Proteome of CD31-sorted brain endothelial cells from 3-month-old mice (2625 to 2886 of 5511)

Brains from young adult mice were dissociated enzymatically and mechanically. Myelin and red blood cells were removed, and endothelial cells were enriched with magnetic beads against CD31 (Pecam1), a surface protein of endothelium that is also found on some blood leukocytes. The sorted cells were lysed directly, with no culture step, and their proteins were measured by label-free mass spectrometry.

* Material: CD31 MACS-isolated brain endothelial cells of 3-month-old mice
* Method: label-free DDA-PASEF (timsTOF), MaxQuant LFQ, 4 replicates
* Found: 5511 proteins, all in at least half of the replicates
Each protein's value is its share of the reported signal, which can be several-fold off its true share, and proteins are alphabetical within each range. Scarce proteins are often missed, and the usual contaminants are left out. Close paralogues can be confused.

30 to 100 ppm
* Abca9 (ATP-binding cassette sub-family A member 9)
* Abhd10 (Palmitoyl-protein thioesterase ABHD10, mitochondrial)
* Acat2 (Acetyl-CoA acetyltransferase, cytosolic)
* Acox3 (Peroxisomal acyl-coenzyme A oxidase 3)
* Acp2 (Lysosomal acid phosphatase)
* Acsl5 (Long-chain-fatty-acid--CoA ligase 5)
* Acss2 (Acetyl-coenzyme A synthetase, cytoplasmic)
* Adam17 (Disintegrin and metalloproteinase domain-containing protein 17)
* Adcy4 (Adenylate cyclase type 4)
* Afg3l2 (Mitochondrial inner membrane m-AAA protease component AFG3L2)
* Ago1 (Protein argonaute-1)
* Aif1l (Allograft inflammatory factor 1-like)
* Aip (AH receptor-interacting protein)
* Akap9 (A-kinase anchor protein 9)
* Alg10b (Dol-P-Glc:Glc(2)Man(9)GlcNAc(2)-PP-Dol alpha-1,2-glucosyltransferase)
* Ankrd13a (Ankyrin repeat domain-containing protein 13A)
* Apoa1 (Apolipoprotein A-I)
* Appl2 (DCC-interacting protein 13-beta)
* Aqr (RNA helicase aquarius)
* Arfgap2 (ADP-ribosylation factor GTPase-activating protein 2)
* Arhgap27 (Rho GTPase-activating protein 27)
* Arpp19 (cAMP-regulated phosphoprotein 19)
* Ate1 (Arginyl-tRNA--protein transferase 1)
* Atp6v1f (V-type proton ATPase subunit F)
* Aup1 (Lipid droplet-regulating VLDL assembly factor AUP1)
* B3gat3 (Galactosylgalactosylxylosylprotein 3-beta-glucuronosyltransferase 3)
* Babam2 (BRISC and BRCA1-A complex member 2)
* Bak1 (Bcl-2 homologous antagonist/killer)
* Bnip1 (Vesicle transport protein SEC20)
* Bnip2 (BCL2/adenovirus E1B 19 kDa protein-interacting protein 2)
* Camsap2 (Calmodulin-regulated spectrin-associated protein 2)
* Cap2 (Adenylyl cyclase-associated protein 2)
* Carhsp1 (Calcium-regulated heat stable protein 1)
* Cars2 (Probable cysteine--tRNA ligase, mitochondrial)
* Casp7 (Caspase-7)
* Ccdc127 (Coiled-coil domain-containing protein 127)
* Ccdc22 (Coiled-coil domain-containing protein 22)
* Ccdc93 (Coiled-coil domain-containing protein 93)
* Ccz1 (Vacuolar fusion protein CCZ1 homolog)
* Cd38 (ADP-ribosyl cyclase/cyclic ADP-ribose hydrolase 1)
* Cdk17 (Cyclin-dependent kinase 17)
* Celf2 (CUGBP Elav-like family member 2)
* Cfap36 (Cilia- and flagella-associated protein 36)
* Chchd10 (Coiled-coil-helix-coiled-coil-helix domain containing 10)
* Chid1 (Chitinase domain-containing protein 1)
* Cnot9 (CCR4-NOT transcription complex subunit 9)
* Cops5 (COP9 signalosome complex subunit 5)
* Cryl1 (Lambda-crystallin homolog)
* Csk (Tyrosine-protein kinase CSK)
* Ctnna2 (Catenin alpha-2)
* Ctsg (Cathepsin G)
* Cutc (Copper homeostasis protein cutC homolog)
* Cxcl12 (Stromal cell-derived factor 1)
* Cybc1 (Cytochrome b-245 chaperone 1)
* Czib (CXXC motif containing zinc binding protein)
* Dab2 (Disabled homolog 2)
* Dcakd (Dephospho-CoA kinase domain-containing protein)
* Dennd3 (DENN domain-containing protein 3)
* Dgke (Diacylglycerol kinase epsilon)
* Dip2b (Disco-interacting protein 2 homolog B)
* Dis3l2 (DIS3-like exonuclease 2)
* Dnajb6 (DnaJ homolog subfamily B member 6)
* Dnm1 (Dynamin-1)
* Eif2s3y (Eukaryotic translation initiation factor 2 subunit 3, Y-linked)
* Eno2 (Gamma-enolase)
* Erbin (Erbin)
* Ergic3 (Endoplasmic reticulum-Golgi intermediate compartment protein 3)
* Etf1 (Eukaryotic peptide chain release factor subunit 1)
* Exoc2 (Exocyst complex component 2)
* Exoc6b (Exocyst complex component 6B)
* Exosc5 (Exosome complex component RRP46)
* Exosc6 (Exosome complex component MTR3)
* Flii (Protein flightless-1 homolog)
* Flot1 (Flotillin-1)
* Fndc3a (Fibronectin type-III domain-containing protein 3A)
* Folr1 (Folate receptor alpha)
* Fut8 (Alpha-(1,6)-fucosyltransferase)
* Galc (Galactocerebrosidase)
* Galm (Galactose mutarotase)
* Gapvd1 (GTPase-activating protein and VPS9 domain-containing protein 1)
* Gart (Trifunctional purine biosynthetic protein adenosine-3)
* Gcc2 (GRIP and coiled-coil domain-containing protein 2)
* Gimap4 (GTPase IMAP family member 4)
* Gnpnat1 (Glucosamine 6-phosphate N-acetyltransferase)
* Golga3 (Golgin subfamily A member 3)
* Golm1 (Golgi membrane protein 1)
* Gorasp1 (Golgi reassembly-stacking protein 1)
* Gpcpd1 (Glycerophosphocholine phosphodiesterase GPCPD1)
* Gpld1 (Phosphatidylinositol-glycan-specific phospholipase D)
* Gripap1 (GRIP1-associated protein 1)
* Grm3 (Metabotropic glutamate receptor 3)
* Gsk3a (Glycogen synthase kinase-3 alpha)
* Gspt1 (Eukaryotic peptide chain release factor GTP-binding subunit ERF3A)
* Gtf2f1 (General transcription factor IIF subunit 1)
* Gtf3c1 (General transcription factor 3C polypeptide 1)
* Guk1 (Guanylate kinase)
* Hccs (Holocytochrome c-type synthase)
* Hcls1 (Hematopoietic lineage cell-specific protein)
* Hddc2 (5'-deoxynucleotidase HDDC2)
* Ide (Insulin-degrading enzyme)
* Ifit3 (Interferon-induced protein with tetratricopeptide repeats 3)
* Igf2r (Cation-independent mannose-6-phosphate receptor)
* Iigp1 (Interferon-inducible GTPase 1)
* Ikbkg (NF-kappa-B essential modulator)
* Inpp5a (Inositol polyphosphate-5-phosphatase A)
* Inpp5f (Phosphatidylinositide phosphatase SAC2)
* Ipo7 (Importin-7)
* Itgb5 (Integrin beta-5)
* Itm2b (Integral membrane protein 2B)
* Jagn1 (Protein jagunal homolog 1)
* Jph3 (Junctophilin-3)
* Kif2a (Kinesin-like protein KIF2A)
* Kpna3 (Importin subunit alpha-4)
* Lars2 (Probable leucine--tRNA ligase, mitochondrial)
* Lemd2 (LEM domain-containing protein 2)
* Letmd1 (LETM1 domain-containing protein 1)
* Lgals3 (Galectin-3)
* Lgmn (Legumain)
* Llgl1 (Lethal(2) giant larvae protein homolog 1)
* Lnpep (Leucyl-cystinyl aminopeptidase)
* Lrrc8a (Volume-regulated anion channel subunit LRRC8A)
* Map1s (Microtubule-associated protein 1S)
* Map2k2 (Dual specificity mitogen-activated protein kinase kinase 2)
* Map3k20 (Mitogen-activated protein kinase kinase kinase 20)
* Mapre2 (Microtubule-associated protein RP/EB family member 2)
* Mcc (Mutated in colorectal cancers)
* Mcrs1 (Microspherule protein 1)
* Mcur1 (Mitochondrial calcium uniporter regulator 1)
* Me1 (NADP-dependent malic enzyme)
* Me3 (NADP-dependent malic enzyme, mitochondrial)
* Mfap1b/Mfap1a (Microfibrillar-associated protein 1B)
* Mia2 (Melanoma inhibitory activity protein 2)
* Mia3 (Transport and Golgi organization protein 1 homolog)
* Mix23 (Protein MIX23)
* Mmab (Corrinoid adenosyltransferase MMAB)
* Mpdz (Multiple PDZ domain protein)
* Mpp2 (MAGUK p55 subfamily member 2)
* Mrps11 (Small ribosomal subunit protein uS11m)
* Mrps2 (Small ribosomal subunit protein uS2m)
* Mrps35 (Small ribosomal subunit protein mS35)
* Msmo1 (Methylsterol monooxygenase 1)
* Msra (Mitochondrial peptide methionine sulfoxide reductase)
* Mtor (Serine/threonine-protein kinase mTOR)
* Myo1e (Unconventional myosin-Ie)
* Naa50 (N-alpha-acetyltransferase 50)
* Ncbp1 (Nuclear cap-binding protein subunit 1)
* Ndc1 (Nucleoporin NDC1)
* Ndrg3 (Protein NDRG3)
* Ndufaf4 (NADH dehydrogenase [ubiquinone] 1 alpha subcomplex assembly factor 4)
* Nedd4l (E3 ubiquitin-protein ligase NEDD4-like)
* Nid1 (Nidogen-1)
* Nif3l1 (NIF3-like protein 1)
* Nova2 (RNA-binding protein Nova-2)
* Nsun2 (RNA cytosine C(5)-methyltransferase NSUN2)
* Nub1 (NEDD8 ultimate buster 1)
* Nudt2 (Bis(5'-nucleosyl)-tetraphosphatase [asymmetrical])
* Nudt3 (Diphosphoinositol polyphosphate phosphohydrolase 1)
* Nup43 (Nucleoporin Nup43)
* Nup58 (Nucleoporin p58/p45)
* Ogt (UDP-N-acetylglucosamine--peptide N-acetylglucosaminyltransferase 110 kDa subunit)
* Osbpl9 (Oxysterol-binding protein-related protein 9)
* P2ry12 (P2Y purinoceptor 12)
* Paqr5 (Membrane progestin receptor gamma)
* Pbrm1 (Protein polybromo-1)
* Pcif1 (mRNA (2'-O-methyladenosine-N(6)-)-methyltransferase)
* Pfdn4 (Prefoldin subunit 4)
* Pfdn5 (Prefoldin subunit 5)
* Pgm3 (Phosphoacetylglucosamine mutase)
* Pign (GPI ethanolamine phosphate transferase 1)
* Pigs (GPI-anchor transamidase component PIGS)
* Pigu (GPI-anchor transamidase component PIGU)
* Pkig (cAMP-dependent protein kinase inhibitor gamma)
* Pkp4 (Plakophilin-4)
* Pla2g12a (Group XIIA secretory phospholipase A2)
* Plat (Tissue-type plasminogen activator)
* Pld4 (5'-3' exonuclease PLD4)
* Plekha7 (Pleckstrin homology domain-containing family A member 7)
* Plpp6 (Polyisoprenoid diphosphate/phosphate phosphohydrolase PLPP6)
* Plxnb1 (Plexin-B1)
* Pofut1 (GDP-fucose protein O-fucosyltransferase 1)
* Poldip3 (Polymerase delta-interacting protein 3)
* Polr2a (DNA-directed RNA polymerase II subunit RPB1)
* Polr2i (DNA-directed RNA polymerase II subunit RPB9)
* Ppp1r12b (Protein phosphatase 1 regulatory subunit 12B)
* Ppp1r12c (Protein phosphatase 1 regulatory subunit 12C)
* Ppp1r21 (Protein phosphatase 1 regulatory subunit 21)
* Ppp1r9b (Neurabin-2)
* Ppp2r5d (Serine/threonine-protein phosphatase 2A 56 kDa regulatory subunit)
* Prkd2 (Serine/threonine-protein kinase D2)
* Psme3 (Proteasome activator complex subunit 3)
* Ptgr2 (Prostaglandin reductase 2)
* Qrich1 (Transcriptional regulator QRICH1)
* Rab31 (Ras-related protein Rab-31)
* Rab9a (Ras-related protein Rab-9A)
* Rabep2 (Rab GTPase-binding effector protein 2)
* Ralgapb (Ral GTPase-activating protein subunit beta)
* Rap2b (Ras-related protein Rap-2b)
* Rasal2 (RAS protein activator like 2)
* Rassf8 (Ras association domain-containing protein 8)
* Rbm22 (Pre-mRNA-splicing factor RBM22)
* Rcc2 (Protein RCC2)
* Rdh14 (Retinol dehydrogenase 14)
* Rif1 (Telomere-associated protein RIF1)
* Rmnd1 (Required for meiotic nuclear division protein 1 homolog)
* Rpa3 (Replication protein A 14 kDa subunit)
* Rps27l (Small ribosomal subunit protein eS27-like)
* Rsph4a (Radial spoke head protein 4 homolog A)
* Sardh (Sarcosine dehydrogenase, mitochondrial)
* Sbf1 (Myotubularin-related protein 5)
* Scrn2 (Secernin-2)
* Sdcbp (Syntenin-1)
* Sdr39u1 (Epimerase family protein SDR39U1)
* Sil1 (Nucleotide exchange factor SIL1)
* Sirt5 (NAD-dependent protein deacylase sirtuin-5, mitochondrial)
* Slc25a10 (Mitochondrial dicarboxylate carrier)
* Slc4a8 (Electroneutral sodium bicarbonate exchanger 1)
* Slco1c1 (Solute carrier organic anion transporter family member 1C1)
* Slmap (Sarcolemmal membrane-associated protein)
* Smpd4 (Sphingomyelin phosphodiesterase 4)
* Smtn (Smoothelin)
* Snx12 (Sorting nexin-12)
* Sp3 (Transcription factor Sp3)
* Srpra (Signal recognition particle receptor subunit alpha)
* Stag1 (Cohesin subunit SA-1)
* Strn (Striatin)
* Stx8 (Syntaxin-8)
* Sumo1 (Small ubiquitin-related modifier 1)
* Svil (Supervillin)
* Synj1 (Synaptojanin-1)
* Taco1 (Translational activator of cytochrome c oxidase 1)
* Taf5 (Transcription initiation factor TFIID subunit 5)
* Tamm41 (Phosphatidate cytidylyltransferase, mitochondrial)
* Tap2 (Antigen peptide transporter 2)
* Terf2ip (Telomeric repeat-binding factor 2-interacting protein 1)
* Tfeb (Transcription factor EB)
* Timm23 (Mitochondrial import inner membrane translocase subunit Tim23)
* Timm29 (Mitochondrial import inner membrane translocase subunit Tim29)
* Tlr3 (Toll-like receptor 3)
* Tmem209 (Transmembrane protein 209)
* Tmem87a (Transmembrane protein 87A)
* Tpd52l1 (Tumor protein D53)
* Trip10 (Cdc42-interacting protein 4)
* Trmt112 (Multifunctional methyltransferase subunit TRM112-like protein)
* Tubb3 (Tubulin beta-3 chain)
* Uap1l1 (UDP-N-acetylhexosamine pyrophosphorylase-like protein 1)
* Ube2d3/Ube2d2 (Ubiquitin-conjugating enzyme E2 D3)
* Ube2k (Ubiquitin-conjugating enzyme E2 K)
* Ufc1 (Ubiquitin-fold modifier-conjugating enzyme 1)
* Ufd1 (Ubiquitin recognition factor in ER-associated degradation protein 1)
* Ufl1 (E3 UFM1-protein ligase 1)
* Unc93b1 (Protein unc-93 homolog B1)
* Usp19 (Ubiquitin carboxyl-terminal hydrolase 19)
* Usp9x (Ubiquitin carboxyl-terminal hydrolase 9X)
* Vamp8 (Vesicle-associated membrane protein 8)
* Vps33b (Vacuolar protein sorting-associated protein 33B)
* Vps39 (Vam6/Vps39-like protein)
* Vrk1 (Serine/threonine-protein kinase VRK1)
* Vwa1 (von Willebrand factor A domain-containing protein 1)
* Wbp2 (WW domain-binding protein 2)
* Wdr48 (WD repeat-containing protein 48)
* Yme1l1 (ATP-dependent zinc metalloprotease YME1L1)
* Znf148 (Zinc finger protein 148)